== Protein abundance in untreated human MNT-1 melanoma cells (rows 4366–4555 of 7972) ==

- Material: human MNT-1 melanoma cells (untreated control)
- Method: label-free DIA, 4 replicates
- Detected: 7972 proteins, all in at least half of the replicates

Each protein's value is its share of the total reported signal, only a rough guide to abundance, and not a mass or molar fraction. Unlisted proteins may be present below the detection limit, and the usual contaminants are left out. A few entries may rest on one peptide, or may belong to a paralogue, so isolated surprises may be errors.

{"Gene": "RIDA", "Name": "2-iminobutanoate/2-iminopropanoate deaminase", "Share (ppm)": 18, "Detected in": "4/4"}
{"Gene": "KATNA1", "Name": "Katanin p60 ATPase-containing subunit A1", "Share (ppm)": 18, "Detected in": "4/4"}
{"Gene": "USP36", "Name": "Ubiquitin carboxyl-terminal hydrolase 36", "Share (ppm)": 18, "Detected in": "4/4"}
{"Gene": "RNF123", "Name": "E3 ubiquitin-protein ligase RNF123", "Share (ppm)": 18, "Detected in": "4/4"}
{"Gene": "ETFDH", "Name": "Electron transfer flavoprotein-ubiquinone oxidoreductase, mitochondrial", "Share (ppm)": 18, "Detected in": "4/4"}
{"Gene": "NF2", "Name": "Merlin", "Share (ppm)": 18, "Detected in": "4/4"}
{"Gene": "CHEK1", "Name": "Serine/threonine-protein kinase Chk1", "Share (ppm)": 18, "Detected in": "4/4"}
{"Gene": "LRRC41", "Name": "Leucine-rich repeat-containing protein 41", "Share (ppm)": 18, "Detected in": "4/4"}
{"Gene": "CHCHD6", "Name": "MICOS complex subunit MIC25", "Share (ppm)": 18, "Detected in": "4/4"}
{"Gene": "GLIPR2", "Name": "Golgi-associated plant pathogenesis-related protein 1", "Share (ppm)": 18, "Detected in": "4/4"}
{"Gene": "NOA1", "Name": "Nitric oxide-associated protein 1", "Share (ppm)": 18, "Detected in": "4/4"}
{"Gene": "UPF3B", "Name": "Regulator of nonsense transcripts 3B", "Share (ppm)": 18, "Detected in": "4/4"}
{"Gene": "NUMB", "Name": "Protein numb homolog", "Share (ppm)": 18, "Detected in": "4/4"}
{"Gene": "SNX8", "Name": "Sorting nexin-8", "Share (ppm)": 18, "Detected in": "4/4"}
{"Gene": "TTF2", "Name": "Transcription termination factor 2", "Share (ppm)": 18, "Detected in": "4/4"}
{"Gene": "IFT22", "Name": "Intraflagellar transport protein 22 homolog", "Share (ppm)": 18, "Detected in": "4/4"}
{"Gene": "TRMT2A", "Name": "tRNA (uracil-5-)-methyltransferase homolog A", "Share (ppm)": 18, "Detected in": "4/4"}
{"Gene": "MARCHF5", "Name": "E3 ubiquitin-protein ligase MARCHF5", "Share (ppm)": 18, "Detected in": "4/4"}
{"Gene": "GALNT7", "Name": "N-acetylgalactosaminyltransferase 7", "Share (ppm)": 18, "Detected in": "4/4"}
{"Gene": "POTEE", "Name": "POTE ankyrin domain family member E", "Share (ppm)": 18, "Detected in": "4/4"}
{"Gene": "EEF2K", "Name": "Eukaryotic elongation factor 2 kinase", "Share (ppm)": 18, "Detected in": "4/4"}
{"Gene": "SDAD1", "Name": "Protein SDA1 homolog", "Share (ppm)": 18, "Detected in": "4/4"}
{"Gene": "MMAB", "Name": "Corrinoid adenosyltransferase MMAB", "Share (ppm)": 18, "Detected in": "4/4"}
{"Gene": "KNOP1", "Name": "Lysine-rich nucleolar protein 1", "Share (ppm)": 18, "Detected in": "4/4"}
{"Gene": "MKLN1", "Name": "Muskelin", "Share (ppm)": 18, "Detected in": "4/4"}
{"Gene": "USP19", "Name": "Ubiquitin carboxyl-terminal hydrolase 19", "Share (ppm)": 18, "Detected in": "4/4"}
{"Gene": "TMEM209", "Name": "Transmembrane protein 209", "Share (ppm)": 18, "Detected in": "4/4"}
{"Gene": "MTM1", "Name": "Myotubularin", "Share (ppm)": 18, "Detected in": "4/4"}
{"Gene": "AGO1", "Name": "Protein argonaute-1", "Share (ppm)": 18, "Detected in": "4/4"}
{"Gene": "PCIF1", "Name": "mRNA (2'-O-methyladenosine-N(6)-)-methyltransferase", "Share (ppm)": 18, "Detected in": "4/4"}
{"Gene": "DCPS", "Name": "m7GpppX diphosphatase", "Share (ppm)": 18, "Detected in": "4/4"}
{"Gene": "EHHADH", "Name": "Peroxisomal bifunctional enzyme", "Share (ppm)": 18, "Detected in": "4/4"}
{"Gene": "NCBP2AS2", "Name": "Protein NCBP2AS2", "Share (ppm)": 18, "Detected in": "4/4"}
{"Gene": "TMED4", "Name": "Transmembrane emp24 domain-containing protein 4", "Share (ppm)": 18, "Detected in": "4/4"}
{"Gene": "CASTOR2", "Name": "Cytosolic arginine sensor for mTORC1 subunit 2", "Share (ppm)": 18, "Detected in": "4/4"}
{"Gene": "PCTP", "Name": "Phosphatidylcholine transfer protein", "Share (ppm)": 18, "Detected in": "4/4"}
{"Gene": "ZNF687", "Name": "Zinc finger protein 687", "Share (ppm)": 18, "Detected in": "4/4"}
{"Gene": "LPIN3", "Name": "Phosphatidate phosphatase LPIN3", "Share (ppm)": 18, "Detected in": "4/4"}
{"Gene": "ITPRID2", "Name": "Protein ITPRID2", "Share (ppm)": 18, "Detected in": "4/4"}
{"Gene": "DCP1A", "Name": "mRNA-decapping enzyme 1A", "Share (ppm)": 18, "Detected in": "4/4"}
{"Gene": "KIF15", "Name": "Kinesin-like protein KIF15", "Share (ppm)": 18, "Detected in": "4/4"}
{"Gene": "CUSTOS", "Name": "Protein CUSTOS", "Share (ppm)": 18, "Detected in": "4/4"}
{"Gene": "SYP", "Name": "Synaptophysin", "Share (ppm)": 18, "Detected in": "4/4"}
{"Gene": "PLCG2", "Name": "1-phosphatidylinositol 4,5-bisphosphate phosphodiesterase gamma-2", "Share (ppm)": 18, "Detected in": "4/4"}
{"Gene": "MICALL1", "Name": "MICAL-like protein 1", "Share (ppm)": 18, "Detected in": "4/4"}
{"Gene": "POMGNT2", "Name": "Protein O-linked-mannose beta-1,4-N-acetylglucosaminyltransferase 2", "Share (ppm)": 18, "Detected in": "4/4"}
{"Gene": "FAM83D", "Name": "Protein FAM83D", "Share (ppm)": 18, "Detected in": "4/4"}
{"Gene": "HIKESHI", "Name": "Protein Hikeshi", "Share (ppm)": 18, "Detected in": "4/4"}
{"Gene": "ISG20L2", "Name": "Interferon-stimulated 20 kDa exonuclease-like 2", "Share (ppm)": 18, "Detected in": "4/4"}
{"Gene": "ATP9A", "Name": "Probable phospholipid-transporting ATPase IIA", "Share (ppm)": 18, "Detected in": "4/4"}
{"Gene": "ICMT", "Name": "Protein-S-isoprenylcysteine O-methyltransferase", "Share (ppm)": 18, "Detected in": "4/4"}
{"Gene": "RIOK2", "Name": "Serine/threonine-protein kinase RIO2", "Share (ppm)": 18, "Detected in": "4/4"}
{"Gene": "TMEM59", "Name": "Transmembrane protein 59", "Share (ppm)": 18, "Detected in": "4/4"}
{"Gene": "TAF9B", "Name": "Transcription initiation factor TFIID subunit 9B", "Share (ppm)": 18, "Detected in": "4/4"}
{"Gene": "PCLAF", "Name": "PCNA-associated factor", "Share (ppm)": 18, "Detected in": "4/4"}
{"Gene": "PDZD11", "Name": "PDZ domain-containing protein 11", "Share (ppm)": 18, "Detected in": "4/4"}
{"Gene": "RAB22A", "Name": "Ras-related protein Rab-22A", "Share (ppm)": 18, "Detected in": "4/4"}
{"Gene": "COX11", "Name": "Cytochrome c oxidase assembly protein COX11, mitochondrial", "Share (ppm)": 18, "Detected in": "4/4"}
{"Gene": "NEDD1", "Name": "Protein NEDD1", "Share (ppm)": 18, "Detected in": "4/4"}
{"Gene": "GABPA", "Name": "GA-binding protein alpha chain", "Share (ppm)": 18, "Detected in": "4/4"}
{"Gene": "SMC6", "Name": "Structural maintenance of chromosomes protein 6", "Share (ppm)": 18, "Detected in": "4/4"}
{"Gene": "TMBIM1", "Name": "Protein lifeguard 3", "Share (ppm)": 18, "Detected in": "4/4"}
{"Gene": "MICAL2", "Name": "[F-actin]-monooxygenase MICAL2", "Share (ppm)": 18, "Detected in": "4/4"}
{"Gene": "ARSB", "Name": "Arylsulfatase B", "Share (ppm)": 18, "Detected in": "4/4"}
{"Gene": "BCAN", "Name": "Brevican core protein", "Share (ppm)": 18, "Detected in": "4/4"}
{"Gene": "USP46", "Name": "Ubiquitin carboxyl-terminal hydrolase 46", "Share (ppm)": 18, "Detected in": "4/4"}
{"Gene": "FYTTD1", "Name": "UAP56-interacting factor", "Share (ppm)": 18, "Detected in": "4/4"}
{"Gene": "DTWD2", "Name": "tRNA-uridine aminocarboxypropyltransferase 2", "Share (ppm)": 18, "Detected in": "4/4"}
{"Gene": "SZRD1", "Name": "SUZ RNA-binding domain-containing", "Share (ppm)": 18, "Detected in": "4/4"}
{"Gene": "LYRM4", "Name": "LYR motif-containing protein 4", "Share (ppm)": 18, "Detected in": "4/4"}
{"Gene": "PPP1R37", "Name": "Protein phosphatase 1 regulatory subunit 37", "Share (ppm)": 18, "Detected in": "4/4"}
{"Gene": "PIP4P1", "Name": "Type 1 phosphatidylinositol 4,5-bisphosphate 4-phosphatase", "Share (ppm)": 18, "Detected in": "4/4"}
{"Gene": "AFF4", "Name": "AF4/FMR2 family member 4", "Share (ppm)": 18, "Detected in": "4/4"}
{"Gene": "C2orf49", "Name": "Ashwin", "Share (ppm)": 18, "Detected in": "4/4"}
{"Gene": "SLC2A10", "Name": "Solute carrier family 2, facilitated glucose transporter member 10", "Share (ppm)": 18, "Detected in": "4/4"}
{"Gene": "HUS1", "Name": "Checkpoint protein HUS1", "Share (ppm)": 18, "Detected in": "4/4"}
{"Gene": "MED1", "Name": "Mediator of RNA polymerase II transcription subunit 1", "Share (ppm)": 18, "Detected in": "4/4"}
{"Gene": "YY1", "Name": "Transcriptional repressor protein YY1", "Share (ppm)": 18, "Detected in": "4/4"}
{"Gene": "RPUSD3", "Name": "Mitochondrial mRNA pseudouridine synthase RPUSD3", "Share (ppm)": 18, "Detected in": "4/4"}
{"Gene": "CAMK1", "Name": "Calcium/calmodulin-dependent protein kinase type 1", "Share (ppm)": 18, "Detected in": "4/4"}
{"Gene": "PRKAR2B", "Name": "cAMP-dependent protein kinase type II-beta regulatory subunit", "Share (ppm)": 18, "Detected in": "4/4"}
{"Gene": "CCNL2", "Name": "Cyclin-L2", "Share (ppm)": 17, "Detected in": "3/4"}
{"Gene": "DOCK11", "Name": "Dedicator of cytokinesis protein 11", "Share (ppm)": 17, "Detected in": "4/4"}
{"Gene": "MACROH2A2", "Name": "Core histone macro-H2A.2", "Share (ppm)": 17, "Detected in": "4/4"}
{"Gene": "ZDHHC7", "Name": "Palmitoyltransferase ZDHHC7", "Share (ppm)": 17, "Detected in": "4/4"}
{"Gene": "PDCL", "Name": "Phosducin-like protein", "Share (ppm)": 17, "Detected in": "4/4"}
{"Gene": "CNOT4", "Name": "CCR4-NOT transcription complex subunit 4", "Share (ppm)": 17, "Detected in": "4/4"}
{"Gene": "STX8", "Name": "Syntaxin-8", "Share (ppm)": 17, "Detected in": "4/4"}
{"Gene": "TRAPPC11", "Name": "Trafficking protein particle complex subunit 11", "Share (ppm)": 17, "Detected in": "4/4"}
{"Gene": "MAPRE3", "Name": "Microtubule-associated protein RP/EB family member 3", "Share (ppm)": 17, "Detected in": "4/4"}
{"Gene": "ANAPC13", "Name": "Anaphase-promoting complex subunit 13", "Share (ppm)": 17, "Detected in": "4/4"}
{"Gene": "CDCA5", "Name": "Sororin", "Share (ppm)": 17, "Detected in": "4/4"}
{"Gene": "PRKD1", "Name": "Serine/threonine-protein kinase D1", "Share (ppm)": 17, "Detected in": "4/4"}
{"Gene": "CABLES1", "Name": "CDK5 and ABL1 enzyme substrate 1", "Share (ppm)": 17, "Detected in": "4/4"}
{"Gene": "CAPN5", "Name": "Calpain-5", "Share (ppm)": 17, "Detected in": "4/4"}
{"Gene": "SAP130", "Name": "Histone deacetylase complex subunit SAP130", "Share (ppm)": 17, "Detected in": "4/4"}
{"Gene": "ARMC9", "Name": "LisH domain-containing protein ARMC9", "Share (ppm)": 17, "Detected in": "4/4"}
{"Gene": "SLC25A40", "Name": "Mitochondrial glutathione transporter SLC25A40", "Share (ppm)": 17, "Detected in": "4/4"}
{"Gene": "RNF149", "Name": "E3 ubiquitin-protein ligase RNF149", "Share (ppm)": 17, "Detected in": "4/4"}
{"Gene": "USP48", "Name": "Ubiquitin carboxyl-terminal hydrolase 48", "Share (ppm)": 17, "Detected in": "4/4"}
{"Gene": "TDRD3", "Name": "Tudor domain-containing protein 3", "Share (ppm)": 17, "Detected in": "4/4"}
{"Gene": "PTPN2", "Name": "Tyrosine-protein phosphatase non-receptor type 2", "Share (ppm)": 17, "Detected in": "4/4"}
{"Gene": "SLC38A2", "Name": "Sodium-coupled neutral amino acid symporter 2", "Share (ppm)": 17, "Detected in": "4/4"}
{"Gene": "NEK4", "Name": "Serine/threonine-protein kinase Nek4", "Share (ppm)": 17, "Detected in": "4/4"}
{"Gene": "TTI1", "Name": "TELO2-interacting protein 1 homolog", "Share (ppm)": 17, "Detected in": "4/4"}
{"Gene": "PLA2G15", "Name": "Lysosomal phospholipase A and acyltransferase", "Share (ppm)": 17, "Detected in": "4/4"}
{"Gene": "NBAS", "Name": "NBAS subunit of NRZ tethering complex", "Share (ppm)": 17, "Detected in": "4/4"}
{"Gene": "UBE2J1", "Name": "Ubiquitin-conjugating enzyme E2 J1", "Share (ppm)": 17, "Detected in": "4/4"}
{"Gene": "CBS", "Name": "Cystathionine beta-synthase", "Share (ppm)": 17, "Detected in": "4/4"}
{"Gene": "COIL", "Name": "Coilin", "Share (ppm)": 17, "Detected in": "4/4"}
{"Gene": "SLC23A2", "Name": "Solute carrier family 23 member 2", "Share (ppm)": 17, "Detected in": "4/4"}
{"Gene": "SDCCAG8", "Name": "Serologically defined colon cancer antigen 8", "Share (ppm)": 17, "Detected in": "4/4"}
{"Gene": "PDP1", "Name": "[Pyruvate dehydrogenase [acetyl-transferring]]-phosphatase 1, mitochondrial", "Share (ppm)": 17, "Detected in": "4/4"}
{"Gene": "WDR89", "Name": "WD repeat-containing protein 89", "Share (ppm)": 17, "Detected in": "4/4"}
{"Gene": "TRIM4", "Name": "E3 ubiquitin-protein ligase TRIM4", "Share (ppm)": 17, "Detected in": "4/4"}
{"Gene": "KCTD12", "Name": "BTB/POZ domain-containing protein KCTD12", "Share (ppm)": 17, "Detected in": "4/4"}
{"Gene": "ALDH16A1", "Name": "Aldehyde dehydrogenase family 16 member A1", "Share (ppm)": 17, "Detected in": "4/4"}
{"Gene": "WDR7", "Name": "WD repeat-containing protein 7", "Share (ppm)": 17, "Detected in": "4/4"}
{"Gene": "SPATA20", "Name": "Spermatogenesis-associated protein 20", "Share (ppm)": 17, "Detected in": "4/4"}
{"Gene": "DDB2", "Name": "DNA damage-binding protein 2", "Share (ppm)": 17, "Detected in": "4/4"}
{"Gene": "INPP4A", "Name": "Inositol polyphosphate-4-phosphatase type I A", "Share (ppm)": 17, "Detected in": "4/4"}
{"Gene": "FLVCR1", "Name": "Choline/ethanolamine transporter FLVCR1", "Share (ppm)": 17, "Detected in": "4/4"}
{"Gene": "PAPSS2", "Name": "Bifunctional 3'-phosphoadenosine 5'-phosphosulfate synthase 2", "Share (ppm)": 17, "Detected in": "4/4"}
{"Gene": "ERCC3", "Name": "General transcription and DNA repair factor IIH helicase/translocase subunit XPB", "Share (ppm)": 17, "Detected in": "4/4"}
{"Gene": "FKBP14", "Name": "Peptidyl-prolyl cis-trans isomerase FKBP14", "Share (ppm)": 17, "Detected in": "4/4"}
{"Gene": "ITGAV", "Name": "Integrin alpha-V", "Share (ppm)": 17, "Detected in": "4/4"}
{"Gene": "ASPSCR1", "Name": "Tether containing UBX domain for GLUT4", "Share (ppm)": 17, "Detected in": "4/4"}
{"Gene": "POLR2M", "Name": "DNA-directed RNA polymerase II subunit GRINL1A, isoforms 4/5", "Share (ppm)": 17, "Detected in": "4/4"}
{"Gene": "PKMYT1", "Name": "Membrane-associated tyrosine- and threonine-specific cdc2-inhibitory kinase", "Share (ppm)": 17, "Detected in": "4/4"}
{"Gene": "FCHO2", "Name": "F-BAR domain only protein 2", "Share (ppm)": 17, "Detected in": "4/4"}
{"Gene": "HOMER2", "Name": "Homer protein homolog 2", "Share (ppm)": 17, "Detected in": "4/4"}
{"Gene": "CANT1", "Name": "Soluble calcium-activated nucleotidase 1", "Share (ppm)": 17, "Detected in": "4/4"}
{"Gene": "SMYD3", "Name": "Histone-lysine N-methyltransferase SMYD3", "Share (ppm)": 17, "Detected in": "4/4"}
{"Gene": "CAMSAP1", "Name": "Calmodulin-regulated spectrin-associated protein 1", "Share (ppm)": 17, "Detected in": "4/4"}
{"Gene": "ZWINT", "Name": "Outer kinetochore KNL1 complex subunit ZWINT", "Share (ppm)": 17, "Detected in": "4/4"}
{"Gene": "ACTBL2", "Name": "Beta-actin-like protein 2", "Share (ppm)": 17, "Detected in": "4/4"}
{"Gene": "DDX52", "Name": "Probable ATP-dependent RNA helicase DDX52", "Share (ppm)": 17, "Detected in": "4/4"}
{"Gene": "SELENOS", "Name": "Selenoprotein S", "Share (ppm)": 17, "Detected in": "4/4"}
{"Gene": "MAD1L1", "Name": "Mitotic spindle assembly checkpoint protein MAD1", "Share (ppm)": 17, "Detected in": "4/4"}
{"Gene": "CNOT7", "Name": "CCR4-NOT transcription complex subunit 7", "Share (ppm)": 17, "Detected in": "4/4"}
{"Gene": "SYT11", "Name": "Synaptotagmin-11", "Share (ppm)": 17, "Detected in": "4/4"}
{"Gene": "SLC39A11", "Name": "Zinc transporter ZIP11", "Share (ppm)": 17, "Detected in": "4/4"}
{"Gene": "SNX21", "Name": "Sorting nexin-21", "Share (ppm)": 17, "Detected in": "4/4"}
{"Gene": "SMIM8", "Name": "Small integral membrane protein 8", "Share (ppm)": 17, "Detected in": "4/4"}
{"Gene": "SBNO1", "Name": "Protein strawberry notch homolog 1", "Share (ppm)": 17, "Detected in": "4/4"}
{"Gene": "GOLGA5", "Name": "Golgin subfamily A member 5", "Share (ppm)": 17, "Detected in": "4/4"}
{"Gene": "RAP2C", "Name": "Ras-related protein Rap-2c", "Share (ppm)": 17, "Detected in": "4/4"}
{"Gene": "TIMM17B", "Name": "Mitochondrial import inner membrane translocase subunit Tim17-B", "Share (ppm)": 17, "Detected in": "4/4"}
{"Gene": "MT-ND5", "Name": "NADH-ubiquinone oxidoreductase chain 5", "Share (ppm)": 17, "Detected in": "4/4"}
{"Gene": "MNAT1", "Name": "CDK-activating kinase assembly factor MAT1", "Share (ppm)": 17, "Detected in": "4/4"}
{"Gene": "RABEP1", "Name": "Rab GTPase-binding effector protein 1", "Share (ppm)": 17, "Detected in": "4/4"}
{"Gene": "ALKBH6", "Name": "Probable RNA/DNA demethylase ALKBH6", "Share (ppm)": 17, "Detected in": "4/4"}
{"Gene": "AP1G2", "Name": "AP-1 complex subunit gamma-like 2", "Share (ppm)": 17, "Detected in": "4/4"}
{"Gene": "TRAF2", "Name": "TNF receptor-associated factor 2", "Share (ppm)": 17, "Detected in": "4/4"}
{"Gene": "PECR", "Name": "Peroxisomal trans-2-enoyl-CoA reductase", "Share (ppm)": 17, "Detected in": "4/4"}
{"Gene": "GEMIN6", "Name": "Gem-associated protein 6", "Share (ppm)": 17, "Detected in": "4/4"}
{"Gene": "CIZ1", "Name": "Cip1-interacting zinc finger protein", "Share (ppm)": 17, "Detected in": "4/4"}
{"Gene": "CSTF2T", "Name": "Cleavage stimulation factor subunit 2 tau variant", "Share (ppm)": 17, "Detected in": "4/4"}
{"Gene": "NSMCE4A", "Name": "Non-structural maintenance of chromosomes element 4 homolog A", "Share (ppm)": 17, "Detected in": "4/4"}
{"Gene": "CDKAL1", "Name": "Threonylcarbamoyladenosine tRNA methylthiotransferase", "Share (ppm)": 17, "Detected in": "4/4"}
{"Gene": "USP53", "Name": "Ubiquitin carboxyl-terminal hydrolase 53", "Share (ppm)": 17, "Detected in": "4/4"}
{"Gene": "KCTD15", "Name": "BTB/POZ domain-containing protein KCTD15", "Share (ppm)": 17, "Detected in": "4/4"}
{"Gene": "GLMN", "Name": "Glomulin", "Share (ppm)": 17, "Detected in": "4/4"}
{"Gene": "EPB41L5", "Name": "Band 4.1-like protein 5", "Share (ppm)": 17, "Detected in": "4/4"}
{"Gene": "PFKFB3", "Name": "6-phosphofructo-2-kinase/fructose-2,6-bisphosphatase 3", "Share (ppm)": 17, "Detected in": "4/4"}
{"Gene": "KIDINS220", "Name": "Kinase D-interacting substrate of 220 kDa", "Share (ppm)": 17, "Detected in": "4/4"}
{"Gene": "VIPAS39", "Name": "Spermatogenesis-defective protein 39 homolog", "Share (ppm)": 17, "Detected in": "4/4"}
{"Gene": "CUX1", "Name": "Homeobox protein cut-like 1", "Share (ppm)": 17, "Detected in": "4/4"}
{"Gene": "CDK5RAP1", "Name": "Mitochondrial tRNA methylthiotransferase CDK5RAP1", "Share (ppm)": 17, "Detected in": "4/4"}
{"Gene": "B4GALNT1", "Name": "Beta-1,4 N-acetylgalactosaminyltransferase 1", "Share (ppm)": 17, "Detected in": "4/4"}
{"Gene": "FNDC3A", "Name": "Fibronectin type-III domain-containing protein 3A", "Share (ppm)": 17, "Detected in": "4/4"}
{"Gene": "SLC25A16", "Name": "Solute carrier family 25 member 16", "Share (ppm)": 17, "Detected in": "4/4"}
{"Gene": "REEP4", "Name": "Receptor expression-enhancing protein 4", "Share (ppm)": 17, "Detected in": "4/4"}
{"Gene": "RNF13", "Name": "E3 ubiquitin-protein ligase RNF13", "Share (ppm)": 17, "Detected in": "4/4"}
{"Gene": "HINT3", "Name": "Adenosine 5'-monophosphoramidase HINT3", "Share (ppm)": 17, "Detected in": "4/4"}
{"Gene": "LRCH1", "Name": "Leucine-rich repeat and calponin homology domain-containing protein 1", "Share (ppm)": 17, "Detected in": "4/4"}
{"Gene": "INTS6", "Name": "Integrator complex subunit 6", "Share (ppm)": 17, "Detected in": "4/4"}
{"Gene": "PPP1R8", "Name": "Nuclear inhibitor of protein phosphatase 1", "Share (ppm)": 17, "Detected in": "4/4"}
{"Gene": "COMMD1", "Name": "COMM domain-containing protein 1", "Share (ppm)": 17, "Detected in": "4/4"}
{"Gene": "PAXBP1", "Name": "PAX3- and PAX7-binding protein 1", "Share (ppm)": 17, "Detected in": "4/4"}
{"Gene": "DENND11", "Name": "DENN domain-containing protein 11", "Share (ppm)": 17, "Detected in": "4/4"}
{"Gene": "BCAT2", "Name": "Branched-chain-amino-acid aminotransferase, mitochondrial", "Share (ppm)": 17, "Detected in": "4/4"}
{"Gene": "MTSS2", "Name": "Protein MTSS 2", "Share (ppm)": 17, "Detected in": "4/4"}
{"Gene": "YIPF3", "Name": "Protein YIPF3", "Share (ppm)": 17, "Detected in": "4/4"}
{"Gene": "WDR37", "Name": "WD repeat-containing protein 37", "Share (ppm)": 17, "Detected in": "4/4"}
{"Gene": "DDAH2", "Name": "Putative hydrolase DDAH2", "Share (ppm)": 17, "Detected in": "4/4"}
{"Gene": "SMG1", "Name": "Serine/threonine-protein kinase SMG1", "Share (ppm)": 17, "Detected in": "4/4"}
{"Gene": "AKAP1", "Name": "A-kinase anchor protein 1, mitochondrial", "Share (ppm)": 17, "Detected in": "4/4"}
{"Gene": "UPRT", "Name": "Uracil phosphoribosyltransferase homolog", "Share (ppm)": 17, "Detected in": "4/4"}
{"Gene": "LYSMD2", "Name": "LysM and putative peptidoglycan-binding domain-containing protein 2", "Share (ppm)": 17, "Detected in": "4/4"}